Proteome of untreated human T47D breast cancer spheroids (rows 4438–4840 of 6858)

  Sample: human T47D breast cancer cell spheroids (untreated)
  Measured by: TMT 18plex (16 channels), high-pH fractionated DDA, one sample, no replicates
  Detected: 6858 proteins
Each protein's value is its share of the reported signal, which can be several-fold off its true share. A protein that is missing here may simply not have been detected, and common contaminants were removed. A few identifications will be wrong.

4438. MCUR1 [Q96AQ8] — 17 ppm
4439. MT-ND2 [P03891] — 17 ppm
4440. ADCY9 [O60503] — 17 ppm
4441. PLXNB1 [O43157] — 17 ppm
4442. YTHDF1 [Q9BYJ9] — 17 ppm
4443. EIF5A2 [Q9GZV4] — 17 ppm
4444. ALG11 [Q2TAA5] — 17 ppm
4445. CDC37L1 [Q7L3B6] — 17 ppm
4446. SUGP1 [Q8IWZ8] — 17 ppm
4447. NUDT15 [Q9NV35] — 17 ppm
4448. DNAJC30 [Q96LL9] — 17 ppm
4449. JMY [Q8N9B5] — 17 ppm
4450. TYSND1 [Q2T9J0] — 17 ppm
4451. UBE2A [P49459] — 17 ppm
4452. CNBP [P62633] — 17 ppm
4453. UQCC4 [Q4G0I0] — 17 ppm
4454. SPG7 [Q9UQ90] — 17 ppm
4455. PHLDB1 [Q86UU1] — 17 ppm
4456. DMXL2 [Q8TDJ6] — 17 ppm
4457. LYRM2 [Q9NU23] — 17 ppm
4458. H2AC21 [Q8IUE6] — 17 ppm
4459. GATD1 [Q8NB37] — 17 ppm
4460. KIF14 [Q15058] — 17 ppm
4461. MED8 [Q96G25] — 17 ppm
4462. GLCE [O94923] — 17 ppm
4463. SUDS3 [Q9H7L9] — 17 ppm
4464. CCM2 [Q9BSQ5] — 17 ppm
4465. C6orf132 [Q5T0Z8] — 17 ppm
4466. FBXO21 [O94952] — 17 ppm
4467. TXNL4A [P83876] — 17 ppm
4468. POMK [Q9H5K3] — 17 ppm
4469. MBNL1 [Q9NR56] — 17 ppm
4470. ERBB2 [P04626] — 17 ppm
4471. ZBTB42 [B2RXF5] — 17 ppm
4472. UEVLD [Q8IX04] — 17 ppm
4473. MORF4L2 [Q15014] — 17 ppm
4474. RABGGTB [P53611] — 17 ppm
4475. ARHGAP32 [A7KAX9] — 17 ppm
4476. SFXN3 [Q9BWM7] — 17 ppm
4477. ICA1 [Q05084] — 17 ppm
4478. COMMD3 [Q9UBI1] — 17 ppm
4479. STARD3 [Q14849] — 17 ppm
4480. PHF23 [Q9BUL5] — 17 ppm
4481. MRPS18B [Q9Y676] — 17 ppm
4482. RNF123 [Q5XPI4] — 17 ppm
4483. HEATR5A [Q86XA9] — 17 ppm
4484. SLC25A17 [O43808] — 17 ppm
4485. MNAT1 [P51948] — 17 ppm
4486. GSDME [O60443] — 17 ppm
4487. FLYWCH2 [Q96CP2] — 17 ppm
4488. PDK1 [Q15118] — 17 ppm
4489. YIF1B [Q5BJH7] — 16 ppm
4490. MPHOSPH6 [Q99547] — 16 ppm
4491. UBQLN1 [Q9UMX0] — 16 ppm
4492. RIPK2 [O43353] — 16 ppm
4493. PPP1R21 [Q6ZMI0] — 16 ppm
4494. TBC1D20 [Q96BZ9] — 16 ppm
4495. LGMN [Q99538] — 16 ppm
4496. YIPF1 [Q9Y548] — 16 ppm
4497. BRWD1 [Q9NSI6] — 16 ppm
4498. CADM1 [Q9BY67] — 16 ppm
4499. NOL3 [O60936] — 16 ppm
4500. TAF6 [P49848] — 16 ppm
4501. TOMM22 [Q9NS69] — 16 ppm
4502. C1D [Q13901] — 16 ppm
4503. ZNF570 [Q96NI8] — 16 ppm
4504. TAF6L [Q9Y6J9] — 16 ppm
4505. CUSTOS [Q96C57] — 16 ppm
4506. BAG5 [Q9UL15] — 16 ppm
4507. RSRC1 [Q96IZ7] — 16 ppm
4508. ABRAXAS2 [Q15018] — 16 ppm
4509. USP11 [P51784] — 16 ppm
4510. IRX5 [P78411] — 16 ppm
4511. FBP2 [O00757] — 16 ppm
4512. CHMP4C [Q96CF2] — 16 ppm
4513. ZNF148 [Q9UQR1] — 16 ppm
4514. NCAPH2 [Q6IBW4] — 16 ppm
4515. SRA1 [Q9HD15] — 16 ppm
4516. INTS12 [Q96CB8] — 16 ppm
4517. SDC4 [P31431] — 16 ppm
4518. RAB27B [O00194] — 16 ppm
4519. AFG2A [Q8NB90] — 16 ppm
4520. CDCP1 [Q9H5V8] — 16 ppm
4521. PANK1 [Q8TE04] — 16 ppm
4522. ERI1 [Q8IV48] — 16 ppm
4523. MRPL51 [Q4U2R6] — 16 ppm
4524. SNU13 [P55769] — 16 ppm
4525. C8orf82 [Q6P1X6] — 16 ppm
4526. MTHFR [P42898] — 16 ppm
4527. MINPP1 [Q9UNW1] — 16 ppm
4528. SMN1 [Q16637] — 16 ppm
4529. SLC25A16 [P16260] — 16 ppm
4530. RAB8B [Q92930] — 16 ppm
4531. SCUBE2 [Q9NQ36] — 16 ppm
4532. CCDC59 [Q9P031] — 16 ppm
4533. COL6A2 [P12110] — 16 ppm
4534. SLC9A7 [Q96T83] — 16 ppm
4535. IPO13 [O94829] — 16 ppm
4536. IL18 [Q14116] — 16 ppm
4537. ASB6 [Q9NWX5] — 16 ppm
4538. HLA-E [P13747] — 16 ppm
4539. SCRN2 [Q96FV2] — 16 ppm
4540. MAU2 [Q9Y6X3] — 16 ppm
4541. SYNE3 [Q6ZMZ3] — 16 ppm
4542. SLC25A29 [Q8N8R3] — 16 ppm
4543. ANKS1A [Q92625] — 16 ppm
4544. MPDZ [O75970] — 16 ppm
4545. PANK3 [Q9H999] — 16 ppm
4546. DDB2 [Q92466] — 16 ppm
4547. UPF3B [Q9BZI7] — 16 ppm
4548. RPUSD4 [Q96CM3] — 16 ppm
4549. RAF1 [P04049] — 16 ppm
4550. BLTP3A [Q6BDS2] — 16 ppm
4551. MAPK9 [P45984] — 16 ppm
4552. TNK1 [Q13470] — 16 ppm
4553. HOOK2 [Q96ED9] — 16 ppm
4554. PKP4 [Q99569] — 16 ppm
4555. ATPAF2 [Q8N5M1] — 16 ppm
4556. CCDC137 [Q6PK04] — 16 ppm
4557. ORMDL2 [Q53FV1] — 16 ppm
4558. NDUFA2 [O43678] — 16 ppm
4559. TAF2 [Q6P1X5] — 16 ppm
4560. PCTP [Q9UKL6] — 16 ppm
4561. SAMD9 [Q5K651] — 16 ppm
4562. PIBF1 [Q8WXW3] — 16 ppm
4563. UNC13B [O14795] — 16 ppm
4564. TBC1D30 [Q9Y2I9] — 16 ppm
4565. NBR1 [Q14596] — 16 ppm
4566. PEX6 [Q13608] — 16 ppm
4567. USP54 [Q70EL1] — 15 ppm
4568. SMARCD1 [Q96GM5] — 15 ppm
4569. DHX57 [Q6P158] — 15 ppm
4570. NUDT14 [O95848] — 15 ppm
4571. DUS3L [Q96G46] — 15 ppm
4572. CEPT1 [Q9Y6K0] — 15 ppm
4573. DAD1 [P61803] — 15 ppm
4574. RXRA [P19793] — 15 ppm
4575. GSE1 [Q14687] — 15 ppm
4576. POLE [Q07864] — 15 ppm
4577. MIX23 [Q4VC31] — 15 ppm
4578. DDX59 [Q5T1V6] — 15 ppm
4579. TPRG1L [Q5T0D9] — 15 ppm
4580. GATM [P50440] — 15 ppm
4581. NUDT19 [A8MXV4] — 15 ppm
4582. (Bos taurus) similar to Pregnancy zone protein, partial (ENSEMBL:ENSBTAP00000037665) — 15 ppm
4583. NTMT1 [Q9BV86] — 15 ppm
4584. SNRPE [P62304] — 15 ppm
4585. CDKAL1 [Q5VV42] — 15 ppm
4586. LIMD1 [Q9UGP4] — 15 ppm
4587. PIAS3 [Q9Y6X2] — 15 ppm
4588. RPUSD3 [Q6P087] — 15 ppm
4589. ATG9A [Q7Z3C6] — 15 ppm
4590. TTI1 [O43156] — 15 ppm
4591. ITSN1 [Q15811] — 15 ppm
4592. CMTM6 [Q9NX76] — 15 ppm
4593. RNF169 [Q8NCN4] — 15 ppm
4594. PIP5K1C [O60331] — 15 ppm
4595. GPATCH8 [Q9UKJ3] — 15 ppm
4596. FASTKD2 [Q9NYY8] — 15 ppm
4597. MRPL42 [Q9Y6G3] — 15 ppm
4598. NR3C1 [P04150] — 15 ppm
4599. TAF1 [P21675] — 15 ppm
4600. ATP11C [Q8NB49] — 15 ppm
4601. TMEM106B [Q9NUM4] — 15 ppm
4602. PNKP [Q96T60] — 15 ppm
4603. ACAD11 [Q709F0] — 15 ppm
4604. COMMD10 [Q9Y6G5] — 15 ppm
4605. CLEC16A [Q2KHT3] — 15 ppm
4606. NOA1 [Q8NC60] — 15 ppm
4607. BRAF [P15056] — 15 ppm
4608. BRF1 [Q92994] — 15 ppm
4609. FBXW2 [Q9UKT8] — 15 ppm
4610. PIK3CA [P42336] — 15 ppm
4611. LRWD1 [Q9UFC0] — 15 ppm
4612. DCAF5 [Q96JK2] — 15 ppm
4613. SEPHS2 [Q99611] — 15 ppm
4614. MED22 [Q15528] — 15 ppm
4615. AS3MT [Q9HBK9] — 15 ppm
4616. VMA22 [Q96NT0] — 15 ppm
4617. KIF7 [Q2M1P5] — 15 ppm
4618. SIL1 [Q9H173] — 15 ppm
4619. PCDHB8 [Q9UN66] — 15 ppm
4620. PET100 [P0DJ07] — 15 ppm
4621. B4GAT1 [O43505] — 15 ppm
4622. HSP90AB4P [Q58FF6] — 15 ppm
4623. TEX30 [Q5JUR7] — 15 ppm
4624. KDELR3 [O43731] — 15 ppm
4625. CLP1 [Q92989] — 15 ppm
4626. SASH1 [O94885] — 15 ppm
4627. DHRS11 [Q6UWP2] — 15 ppm
4628. ZSCAN18 [Q8TBC5] — 15 ppm
4629. TBCK [Q8TEA7] — 15 ppm
4630. TRMT61A [Q96FX7] — 15 ppm
4631. TXNRD2 [Q9NNW7] — 15 ppm
4632. ACYP1 [P07311] — 15 ppm
4633. ACTR6 [Q9GZN1] — 15 ppm
4634. DPF2 [Q92785] — 15 ppm
4635. RPP38 [P78345] — 15 ppm
4636. SH2D4A [Q9H788] — 15 ppm
4637. SBF1 [O95248] — 15 ppm
4638. TSEN54 [Q7Z6J9] — 15 ppm
4639. OSBPL11 [Q9BXB4] — 15 ppm
4640. PRSS8 [Q16651] — 15 ppm
4641. ZFP36L1 [Q07352] — 15 ppm
4642. TBC1D2 [Q9BYX2] — 15 ppm
4643. GNPAT [O15228] — 15 ppm
4644. MACO1 [Q8N5G2] — 15 ppm
4645. PSMB9 [P28065] — 15 ppm
4646. MACROD1 [Q9BQ69] — 15 ppm
4647. PLXNA1 [Q9UIW2] — 15 ppm
4648. TTI2 [Q6NXR4] — 15 ppm
4649. SSBP3 [Q9BWW4] — 15 ppm
4650. PPP1R14B [Q96C90] — 15 ppm
4651. ZMIZ1 [Q9ULJ6] — 15 ppm
4652. RBFOX3 [A6NFN3] — 15 ppm
4653. NLRX1 [Q86UT6] — 15 ppm
4654. PCP4 [P48539] — 15 ppm
4655. PTRH1 [Q86Y79] — 15 ppm
4656. PHF10 [Q8WUB8] — 15 ppm
4657. NFIX [Q14938] — 15 ppm
4658. WDFY3 [Q8IZQ1] — 15 ppm
4659. DNAJC21 [Q5F1R6] — 15 ppm
4660. GALNT4 [Q8N4A0] — 14 ppm
4661. TIMM9 [Q9Y5J7] — 14 ppm
4662. SNIP1 [Q8TAD8] — 14 ppm
4663. HOMER1 [Q86YM7] — 14 ppm
4664. KIAA1671 [Q9BY89] — 14 ppm
4665. SLC25A46 [Q96AG3] — 14 ppm
4666. PHF8 [Q9UPP1] — 14 ppm
4667. TUBA8 [Q9NY65] — 14 ppm
4668. CLIP2 [Q9UDT6] — 14 ppm
4669. TRABD [Q9H4I3] — 14 ppm
4670. HERC5 [Q9UII4] — 14 ppm
4671. AAK1 [Q2M2I8] — 14 ppm
4672. MRPS11 [P82912] — 14 ppm
4673. FADS1 [O60427] — 14 ppm
4674. KTI12 [Q96EK9] — 14 ppm
4675. GPC6 [Q9Y625] — 14 ppm
4676. TOM1L1 [O75674] — 14 ppm
4677. PNPLA2 [Q96AD5] — 14 ppm
4678. UBQLN2 [Q9UHD9] — 14 ppm
4679. MIOS [Q9NXC5] — 14 ppm
4680. PYGO2 [Q9BRQ0] — 14 ppm
4681. CDAN1 [Q8IWY9] — 14 ppm
4682. COMMD1 [Q8N668] — 14 ppm
4683. SGPP1 [Q9BX95] — 14 ppm
4684. SSU72 [Q9NP77] — 14 ppm
4685. ZFAND1 [Q8TCF1] — 14 ppm
4686. FAAH [O00519] — 14 ppm
4687. SIRT2 [Q8IXJ6] — 14 ppm
4688. NDFIP1 [Q9BT67] — 14 ppm
4689. TSR3 [Q9UJK0] — 14 ppm
4690. PLCH1 [Q4KWH8] — 14 ppm
4691. TRIM65 [Q6PJ69] — 14 ppm
4692. ABRAXAS1 [Q6UWZ7] — 14 ppm
4693. SH3BP4 [Q9P0V3] — 14 ppm
4694. ATG2A [Q2TAZ0] — 14 ppm
4695. RAB2B [Q8WUD1] — 14 ppm
4696. ZHX2 [Q9Y6X8] — 14 ppm
4697. B2M [P61769] — 14 ppm
4698. CWF19L2 [Q2TBE0] — 14 ppm
4699. MUL1 [Q969V5] — 14 ppm
4700. GLMN [Q92990] — 14 ppm
4701. MOB2 [Q70IA6] — 14 ppm
4702. CXXC1 [Q9P0U4] — 14 ppm
4703. TMEM201 [Q5SNT2] — 14 ppm
4704. SMAD4 [Q13485] — 14 ppm
4705. ERCC6 [P0DP91] — 14 ppm
4706. AP5Z1 [O43299] — 14 ppm
4707. RAB38 [P57729] — 14 ppm
4708. ATP13A3 [Q9H7F0] — 14 ppm
4709. SATB1 [Q01826] — 14 ppm
4710. TONSL [Q96HA7] — 14 ppm
4711. AGPAT5 [Q9NUQ2] — 14 ppm
4712. GDPGP1 [Q6ZNW5] — 14 ppm
4713. EXOSC9 [Q06265] — 14 ppm
4714. PEX13 [Q92968] — 14 ppm
4715. FAM136A [Q96C01] — 14 ppm
4716. SCMH1 [Q96GD3] — 14 ppm
4717. BNIP3L [O60238] — 14 ppm
4718. KDSR [Q06136] — 14 ppm
4719. INPP5K [Q9BT40] — 14 ppm
4720. RAPH1 [Q70E73] — 14 ppm
4721. ECD [O95905] — 14 ppm
4722. CDCA8 [Q53HL2] — 14 ppm
4723. TTC27 [Q6P3X3] — 14 ppm
4724. AMZ2 [Q86W34] — 14 ppm
4725. ATG13 [O75143] — 14 ppm
4726. DOCK9 [Q9BZ29] — 14 ppm
4727. CDK4 [P11802] — 14 ppm
4728. BAX [Q07812] — 14 ppm
4729. MICAL1 [Q8TDZ2] — 14 ppm
4730. TANC2 [Q9HCD6] — 14 ppm
4731. CEP170B [Q9Y4F5] — 14 ppm
4732. PDP1 [Q9P0J1] — 14 ppm
4733. TDP1 [Q9NUW8] — 14 ppm
4734. TUT7 [Q5VYS8] — 14 ppm
4735. SFXN4 [Q6P4A7] — 14 ppm
4736. PRPF38A [Q8NAV1] — 14 ppm
4737. IMPDH1 [P20839] — 14 ppm
4738. FPGT [O14772] — 14 ppm
4739. ATP6V0A2 [Q9Y487] — 14 ppm
4740. QTRT2 [Q9H974] — 14 ppm
4741. GXYLT1 [Q4G148] — 14 ppm
4742. UBE2C [O00762] — 14 ppm
4743. HIRA [P54198] — 14 ppm
4744. USP36 [Q9P275] — 14 ppm
4745. UGCG [Q16739] — 14 ppm
4746. ZNF207 [O43670] — 14 ppm
4747. N4BP3 [O15049] — 14 ppm
4748. PLXND1 [Q9Y4D7] — 14 ppm
4749. COMMD9 [Q9P000] — 14 ppm
4750. EEFSEC [P57772] — 14 ppm
4751. MFGE8 [Q08431] — 14 ppm
4752. FSD1 [Q9BTV5] — 14 ppm
4753. SCAF1 [Q9H7N4] — 14 ppm
4754. POLR3B [Q9NW08] — 13 ppm
4755. ELP5 [Q8TE02] — 13 ppm
4756. GPATCH1 [Q9BRR8] — 13 ppm
4757. XPR1 [Q9UBH6] — 13 ppm
4758. SP100 [P23497] — 13 ppm
4759. IGFBP5 [P24593] — 13 ppm
4760. PDK2 [Q15119] — 13 ppm
4761. APPL2 [Q8NEU8] — 13 ppm
4762. RRAS2 [P62070] — 13 ppm
4763. LSM12 [Q3MHD2] — 13 ppm
4764. CYP2S1 [Q96SQ9] — 13 ppm
4765. KAT8 [Q9H7Z6] — 13 ppm
4766. MUC5B [Q9HC84] — 13 ppm
4767. SYTL4 [Q96C24] — 13 ppm
4768. SMCO4 [Q9NRQ5] — 13 ppm
4769. SLC33A1 [O00400] — 13 ppm
4770. FAS [P25445] — 13 ppm
4771. TTC39C [Q8N584] — 13 ppm
4772. USF1 [P22415] — 13 ppm
4773. SLC39A10 [Q9ULF5] — 13 ppm
4774. SYK [P43405] — 13 ppm
4775. RTN4IP1 [Q8WWV3] — 13 ppm
4776. HAUS5 [O94927] — 13 ppm
4777. ACOT13 [Q9NPJ3] — 13 ppm
4778. ARHGAP12 [Q8IWW6] — 13 ppm
4779. ITFG2 [Q969R8] — 13 ppm
4780. CGNL1 [Q0VF96] — 13 ppm
4781. RAB17 [Q9H0T7] — 13 ppm
4782. OSMR [Q99650] — 13 ppm
4783. SYNE1 [Q8NF91] — 13 ppm
4784. ALG3 [Q92685] — 13 ppm
4785. CLK4 [Q9HAZ1] — 13 ppm
4786. ARHGAP10 [A1A4S6] — 13 ppm
4787. TBC1D24 [Q9ULP9] — 13 ppm
4788. HAUS8 [Q9BT25] — 13 ppm
4789. GCAT [O75600] — 13 ppm
4790. NCS1 [P62166] — 13 ppm
4791. ITM2B [Q9Y287] — 13 ppm
4792. C1orf198 [Q9H425] — 13 ppm
4793. ARHGEF10 [O15013] — 13 ppm
4794. UIMC1 [Q96RL1] — 13 ppm
4795. MBOAT2 [Q6ZWT7] — 13 ppm
4796. SHFL [Q9NUL5] — 13 ppm
4797. ZHX1 [Q9UKY1] — 13 ppm
4798. NMNAT1 [Q9HAN9] — 13 ppm
4799. KDM4B [O94953] — 13 ppm
4800. MARVELD2 [Q8N4S9] — 13 ppm
4801. HAUS6 [Q7Z4H7] — 13 ppm
4802. PPP4R1 [Q8TF05] — 13 ppm
4803. MSL1 [Q68DK7] — 13 ppm
4804. TMEM70 [Q9BUB7] — 13 ppm
4805. ZNF574 [Q6ZN55] — 13 ppm
4806. MYL6B [P14649] — 13 ppm
4807. RBSN [Q9H1K0] — 13 ppm
4808. STX18 [Q9P2W9] — 13 ppm
4809. SLC52A2 [Q9HAB3] — 13 ppm
4810. ZMYND11 [Q15326] — 13 ppm
4811. NPEPL1 [Q8NDH3] — 13 ppm
4812. ABL1 [P00519] — 13 ppm
4813. RNGTT [O60942] — 13 ppm
4814. NUDT2 [P50583] — 13 ppm
4815. ARMC10 [Q8N2F6] — 13 ppm
4816. TJAP1 [Q5JTD0] — 13 ppm
4817. PRKX [P51817] — 13 ppm
4818. SNUPN [O95149] — 13 ppm
4819. GGT7 [Q9UJ14] — 13 ppm
4820. SHB [Q15464] — 13 ppm
4821. ANO6 [Q4KMQ2] — 13 ppm
4822. RGS19 [P49795] — 13 ppm
4823. HEATR3 [Q7Z4Q2] — 13 ppm
4824. DHPS [P49366] — 13 ppm
4825. PPP3R1 [P63098] — 13 ppm
4826. DIAPH3 [Q9NSV4] — 13 ppm
4827. CSTF2 [P33240] — 13 ppm
4828. INTS5 [Q6P9B9] — 13 ppm
4829. POFUT1 [Q9H488] — 13 ppm
4830. LDLRAP1 [Q5SW96] — 13 ppm
4831. CHEK1 [O14757] — 13 ppm
4832. TNRC6B [Q9UPQ9] — 13 ppm
4833. PPIP5K1 [Q6PFW1] — 13 ppm
4834. TAF4 [O00268] — 13 ppm
4835. CCNY [Q8ND76] — 13 ppm
4836. UCKL1 [Q9NWZ5] — 13 ppm
4837. RUFY3 [Q7L099] — 13 ppm
4838. GINS2 [Q9Y248] — 13 ppm
4839. RMI2 [Q96E14] — 13 ppm
4840. ARHGAP27 [Q6ZUM4] — 13 ppm